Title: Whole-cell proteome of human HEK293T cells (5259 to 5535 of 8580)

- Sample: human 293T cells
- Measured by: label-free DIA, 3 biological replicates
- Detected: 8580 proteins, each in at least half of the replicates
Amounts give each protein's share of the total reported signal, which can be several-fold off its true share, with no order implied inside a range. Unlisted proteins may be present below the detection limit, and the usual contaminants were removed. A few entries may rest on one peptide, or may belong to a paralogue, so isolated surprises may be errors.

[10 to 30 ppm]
- AAK1 – AP2-associated protein kinase 1
- ACADVL – Very long-chain specific acyl-CoA dehydrogenase, mitochondrial
- ACAP2 – Arf-GAP with coiled-coil, ANK repeat and PH domain-containing protein 2
- ACTB – Actin, cytoplasmic 1
- ACTR3B – Actin-related protein 3B
- ADAM10 – Disintegrin and metalloproteinase domain-containing protein 10
- ADAT2 – tRNA-specific adenosine deaminase 2
- ADAT3 – Probable inactive tRNA-specific adenosine deaminase-like protein 3
- AKAP17A – A-kinase anchor protein 17A
- AMBRA1 – Activating molecule in BECN1-regulated autophagy protein 1
- ANKRD10 – Ankyrin repeat domain-containing protein 10
- AP1G2 – AP-1 complex subunit gamma-like 2
- APTX – Aprataxin
- ARB2A – Cotranscriptional regulator ARB2A
- ARHGAP10 – Rho GTPase-activating protein 10
- ARHGAP12 – Rho GTPase-activating protein 12
- ARHGAP5 – Rho GTPase-activating protein 5
- ARID2 – AT-rich interactive domain-containing protein 2
- ARL6 – ADP-ribosylation factor-like protein 6
- ARMC7 – Armadillo repeat-containing protein 7
- ARMH3 – Armadillo-like helical domain-containing protein 3
- ARR3 – Arrestin-C
- ARRDC1 – Arrestin domain-containing protein 1
- ASMTL – Probable bifunctional dTTP/UTP pyrophosphatase/methyltransferase protein
- ATG2A – Autophagy-related protein 2 homolog A
- ATG2B – Autophagy-related protein 2 homolog B
- ATP1A3 – Sodium/potassium-transporting ATPase subunit alpha-3
- ATR – Serine/threonine-protein kinase ATR
- AVEN – Cell death regulator Aven
- AZI2 – 5-azacytidine-induced protein 2
- BCKDK – Branched-chain alpha-ketoacid dehydrogenase kinase
- BEND3 – BEN domain-containing protein 3
- BLOC1S1 – Biogenesis of lysosome-related organelles complex 1 subunit 1
- BNIP2 – BCL2/adenovirus E1B 19 kDa protein-interacting protein 2
- BORCS8 – BLOC-1-related complex subunit 8
- BRWD1 – Bromodomain and WD repeat-containing protein 1
- C18orf21 – UPF0711 protein C18orf21
- CAP2 – Adenylyl cyclase-associated protein 2
- CASP8 – Caspase-8
- CBX2 – Chromobox protein homolog 2
- CCDC93 – Coiled-coil domain-containing protein 93
- CCNF – Cyclin-F
- CD276 – CD276 antigen
- CDC25C – M-phase inducer phosphatase 3
- CDC42EP2 – Cdc42 effector protein 2
- CDCA3 – Cell division cycle-associated protein 3
- CDK8 – Cyclin-dependent kinase 8
- CENPH – Centromere protein H
- CENPK – Centromere protein K
- CFAP91 – Cilia- and flagella-associated protein 91
- CLEC16A – Protein CLEC16A
- CLSTN1 – Calsyntenin-1
- COG3 – Conserved oligomeric Golgi complex subunit 3
- COG6 – Conserved oligomeric Golgi complex subunit 6
- COQ8B – Atypical kinase COQ8B, mitochondrial
- COX6A1 – Cytochrome c oxidase subunit 6A1, mitochondrial
- CPT1A – Carnitine O-palmitoyltransferase 1, liver isoform
- CROT – Peroxisomal carnitine O-octanoyltransferase
- CSNK1G2 – Casein kinase I isoform gamma-2
- CYSTM1 – Cysteine-rich and transmembrane domain-containing protein 1
- DCTN5 – Dynactin subunit 5
- DDA1 – DET1- and DDB1-associated protein 1
- DDHD1 – Phospholipase DDHD1
- DDHD2 – Triacylglycerol hydrolase DDHD2
- DDR1 – Epithelial discoidin domain-containing receptor 1
- DHODH – Dihydroorotate dehydrogenase (quinone), mitochondrial
- DHRS7B – Dehydrogenase/reductase SDR family member 7B
- DNAJB4 – DnaJ homolog subfamily B member 4
- DNAJC1 – DnaJ homolog subfamily C member 1
- DONSON – Protein downstream neighbor of Son
- DPH6 – Diphthine--ammonia ligase
- DST – Dystonin
- DTNBP1 – Dysbindin
- DUS2 – tRNA-dihydrouridine(20) synthase [NAD(P)+]-like
- E2F6 – Transcription factor E2F6
- ELOVL7 – Very long chain fatty acid elongase 7
- EML1 – Echinoderm microtubule-associated protein-like 1
- ENDOD1 – Endonuclease domain-containing 1 protein
- ERCC8 – DNA excision repair protein ERCC-8
- ERG28 – Ergosterol biosynthetic protein 28 homolog
- ERMP1 – Endoplasmic reticulum metallopeptidase 1
- FAM20B – Glycosaminoglycan xylosylkinase
- FAM241A – Uncharacterized protein FAM241A
- FAM32A – Protein FAM32A
- FAR2 – Fatty acyl-CoA reductase 2
- FBXO21 – F-box only protein 21
- FECH – Ferrochelatase, mitochondrial
- FHIP2A – FHF complex subunit HOOK interacting protein 2A
- FKBP14 – Peptidyl-prolyl cis-trans isomerase FKBP14
- FLVCR1 – Choline/ethanolamine transporter FLVCR1
- FOXA1/FOXA3 – Hepatocyte nuclear factor 3-alpha
- FOXJ3 – Forkhead box protein J3
- FOXO3 – Forkhead box protein O3
- FUCA1 – Tissue alpha-L-fucosidase
- GALC – Galactocerebrosidase
- GDPGP1 – GDP-D-glucose phosphorylase 1
- GFER – FAD-linked sulfhydryl oxidase ALR
- GOLGA8CP – Golgin subfamily A member 8C
- GORASP1 – Golgi reassembly-stacking protein 1
- GPAM – Glycerol-3-phosphate acyltransferase 1, mitochondrial
- GPAT4 – Glycerol-3-phosphate acyltransferase 4
- GPN3 – GPN-loop GTPase 3
- GRAMD1A – Protein Aster-A
- GSTCD – Glutathione S-transferase C-terminal domain-containing protein
- GTF2H1 – General transcription factor IIH subunit 1
- GTF2H4 – General transcription factor IIH subunit 4
- GUSB – Beta-glucuronidase
- GYG1 – Glycogenin-1
- HABP2 – Factor VII-activating protease
- HEATR5A – HEAT repeat-containing protein 5A
- HELZ – Probable helicase with zinc finger domain
- HMGCL – Hydroxymethylglutaryl-CoA lyase, mitochondrial
- HMGCR – 3-hydroxy-3-methylglutaryl-coenzyme A reductase
- HPS6 – BLOC-2 complex member HPS6
- INTS8 – Integrator complex subunit 8
- IPO13 – Importin-13
- IRF2BPL – Probable E3 ubiquitin-protein ligase IRF2BPL
- ISCU – Iron-sulfur cluster assembly enzyme ISCU
- KCTD17 – BTB/POZ domain-containing protein KCTD17
- KDELR2 – ER lumen protein-retaining receptor 2
- KIAA0586 – Protein TALPID3
- KIAA1217 – Sickle tail protein homolog
- KIF13B – Kinesin-like protein KIF13B
- KIF14 – Kinesin-like protein KIF14
- KIF15 – Kinesin-like protein KIF15
- KMT2A – Histone-lysine N-methyltransferase 2A
- KNL1 – Outer kinetochore KNL1 complex subunit KNL1
- LDB1 – LIM domain-binding protein 1
- LONP2 – Lon protease homolog 2, peroxisomal
- LPGAT1 – Acyl-CoA:lysophosphatidylglycerol acyltransferase 1
- LRP11 – Low-density lipoprotein receptor-related protein 11
- LRP8 – Low-density lipoprotein receptor-related protein 8
- LRRC8A – Volume-regulated anion channel subunit LRRC8A
- MAD2L1BP – MAD2L1-binding protein
- MAEA – E3 ubiquitin-protein transferase MAEA
- MAN2A1 – Alpha-mannosidase 2
- MAP2K6 – Dual specificity mitogen-activated protein kinase kinase 6
- MAP3K2 – Mitogen-activated protein kinase kinase kinase 2
- MAP3K20 – Mitogen-activated protein kinase kinase kinase 20
- MARVELD2 – MARVEL domain-containing protein 2
- MBIP – MAP3K12-binding inhibitory protein 1
- MCUB – Calcium uniporter regulatory subunit MCUb, mitochondrial
- MED16 – Mediator of RNA polymerase II transcription subunit 16
- METAP1D – Methionine aminopeptidase 1D, mitochondrial
- METTL17 – Ribosome assembly protein METTL17, mitochondrial
- METTL18 – Histidine protein methyltransferase 1 homolog
- METTL8 – tRNA N(3)-cytidine methyltransferase METTL8, mitochondrial
- MIGA1 – Mitoguardin 1
- MLXIP – MLX-interacting protein
- MMP24OS – Protein MMP24OS
- MND1 – Meiotic nuclear division protein 1 homolog
- MPLKIP – M-phase-specific PLK1-interacting protein
- MRC2 – C-type mannose receptor 2
- MRPL33 – Large ribosomal subunit protein bL33m
- MT-ND5 – NADH-ubiquinone oxidoreductase chain 5
- MTFMT – Methionyl-tRNA formyltransferase, mitochondrial
- MTHFS – 5-formyltetrahydrofolate cyclo-ligase
- MTMR2 – Phosphatidylinositol-3,5-bisphosphate 3-phosphatase MTMR2
- MVB12A – Multivesicular body subunit 12A
- MYL6B – Myosin light chain 6B
- MYO19 – Unconventional myosin-XIX
- MYO1D – Unconventional myosin-Id
- NARF – Nuclear prelamin A recognition factor
- NAXD – ATP-dependent (S)-NAD(P)H-hydrate dehydratase
- NCKIPSD – NCK-interacting protein with SH3 domain
- NCOA7 – Nuclear receptor coactivator 7
- NF2 – Merlin
- NFXL1 – NF-X1-type zinc finger protein NFXL1
- NKIRAS2 – NF-kappa-B inhibitor-interacting Ras-like protein 2
- NMT2 – Glycylpeptide N-tetradecanoyltransferase 2
- NOVA1 – RNA-binding protein Nova-1
- OGFOD3 – 2-oxoglutarate and iron-dependent oxygenase domain-containing protein 3
- ORMDL1 – ORM1-like protein 1
- ORMDL3 – ORM1-like protein 3
- OSGEPL1 – tRNA N6-adenosine threonylcarbamoyltransferase, mitochondrial
- OXLD1 – Oxidoreductase-like domain-containing protein 1
- PALM – Paralemmin-1
- PDK3 – [Pyruvate dehydrogenase (acetyl-transferring)] kinase isozyme 3, mitochondrial
- PEX7 – Peroxisomal targeting signal 2 receptor
- PIP4K2B – Phosphatidylinositol 5-phosphate 4-kinase type-2 beta
- PISD – Phosphatidylserine decarboxylase proenzyme, mitochondrial
- PLEKHF2 – Pleckstrin homology domain-containing family F member 2
- PLEKHM2 – Pleckstrin homology domain-containing family M member 2
- PLXNA1 – Plexin-A1
- POGLUT2 – Protein O-glucosyltransferase 2
- PPP1R11 – E3 ubiquitin-protein ligase PPP1R11
- PPP1R18 – Phostensin
- PPP2R2D – Serine/threonine-protein phosphatase 2A 55 kDa regulatory subunit B delta isoform
- PRKAB2 – 5'-AMP-activated protein kinase subunit beta-2
- PRKAR2B – cAMP-dependent protein kinase type II-beta regulatory subunit
- PROCR – Endothelial protein C receptor
- PSMB9 – Proteasome subunit beta type-9
- PTOV1 – Prostate tumor-overexpressed gene 1 protein
- PUS10 – tRNA pseudouridine synthase Pus10
- PWWP2A – PWWP domain-containing protein 2A
- R3HDM1 – R3H domain-containing protein 1
- RAB3D – Ras-related protein Rab-3D
- RAD51C – DNA repair protein RAD51 homolog 3
- RAP2B – Ras-related protein Rap-2b
- RASA4 – Ras GTPase-activating protein 4
- RNASET2 – Ribonuclease T2
- RNF220 – E3 ubiquitin-protein ligase RNF220
- RPS6KA5 – Ribosomal protein S6 kinase alpha-5
- RPUSD3 – Mitochondrial mRNA pseudouridine synthase RPUSD3
- RSAD1 – Radical S-adenosyl methionine domain-containing protein 1, mitochondrial
- SASS6 – Spindle assembly abnormal protein 6 homolog
- SCLT1 – Sodium channel and clathrin linker 1
- SDCBP2 – Syntenin-2
- SELENOI – Ethanolaminephosphotransferase 1
- SENP8 – Sentrin-specific protease 8
- SERPINB1 – Leukocyte elastase inhibitor
- SEZ6L2 – Seizure 6-like protein 2
- SGSH – N-sulphoglucosamine sulphohydrolase
- SIN3B – Paired amphipathic helix protein Sin3b
- SLC25A19 – Mitochondrial thiamine pyrophosphate carrier
- SLC25A20 – Mitochondrial carnitine/acylcarnitine carrier protein
- SLC38A1 – Sodium-coupled neutral amino acid symporter 1
- SLC4A7 – Sodium bicarbonate cotransporter 3
- SMARCAL1 – SWI/SNF-related matrix-associated actin-dependent regulator of chromatin subfamily A-like protein 1
- SMG5 – Nonsense-mediated mRNA decay factor SMG5
- SMG7 – Nonsense-mediated mRNA decay factor SMG7
- SMIM26 – Small integral membrane protein 26
- SMYD2 – N-lysine methyltransferase SMYD2
- SNX13 – Sorting nexin-13
- SNX24 – Sorting nexin-24
- SOCS6 – Suppressor of cytokine signaling 6
- SOS1 – Son of sevenless homolog 1
- SPATS2 – Spermatogenesis-associated serine-rich protein 2
- SSNA1 – Microtubule nucleation factor SSNA1
- SSX2IP – Afadin- and alpha-actinin-binding protein
- SUPT3H – Transcription initiation protein SPT3 homolog
- SYNPO – Synaptopodin
- SYT1 – Synaptotagmin-1
- TBC1D5 – TBC1 domain family member 5
- TDP2 – Tyrosyl-DNA phosphodiesterase 2
- TGS1 – Trimethylguanosine synthase
- THAP12 – 52 kDa repressor of the inhibitor of the protein kinase
- THNSL1 – Threonine synthase-like 1
- TMBIM6 – Bax inhibitor 1
- TMEM126B – Complex I assembly factor TMEM126B, mitochondrial
- TMEM127 – Transmembrane protein 127
- TMEM184C – Transmembrane protein 184C
- TMEM259 – Membralin
- TMEM87A – Transmembrane protein 87A
- TMSB15A/TMSB15B – Thymosin beta-15A
- TNK1 – Non-receptor tyrosine-protein kinase TNK1
- TOMM5 – Mitochondrial import receptor subunit TOM5 homolog
- TP53I11 – Tumor protein p53-inducible protein 11
- TRABD – TraB domain-containing protein
- TRIM24 – Transcription intermediary factor 1-alpha
- TTC13 – Tetratricopeptide repeat protein 13
- TTC5 – Tetratricopeptide repeat protein 5
- TTI1 – TELO2-interacting protein 1 homolog
- TTPAL – Alpha-tocopherol transfer protein-like
- TUBA4A – Tubulin alpha-4A chain
- TUBA8 – Tubulin alpha-8 chain
- TUSC2 – Tumor suppressor candidate 2
- TYK2 – Non-receptor tyrosine-protein kinase TYK2
- ULBP3 – UL16-binding protein 3
- URGCP – Up-regulator of cell proliferation
- USF1 – Upstream stimulatory factor 1
- USF2 – Upstream stimulatory factor 2
- USP34 – Ubiquitin carboxyl-terminal hydrolase 34
- USP4 – Ubiquitin carboxyl-terminal hydrolase 4
- UTP23 – rRNA-processing protein UTP23 homolog
- VPS51 – Vacuolar protein sorting-associated protein 51 homolog
- WDFY1 – WD repeat and FYVE domain-containing protein 1
- WDR89 – WD repeat-containing protein 89
- ZBTB11 – Zinc finger and BTB domain-containing protein 11
- ZBTB9 – Zinc finger and BTB domain-containing protein 9
- ZC3H8 – Zinc finger CCCH domain-containing protein 8
- ZCCHC17 – Zinc finger CCHC domain-containing protein 17
- ZFC3H1 – Zinc finger C3H1 domain-containing protein
- ZNF148 – Zinc finger protein 148
- ZNF195 – Zinc finger protein 195
- ZNF687 – Zinc finger protein 687
- ZNF747 – Zinc finger protein 747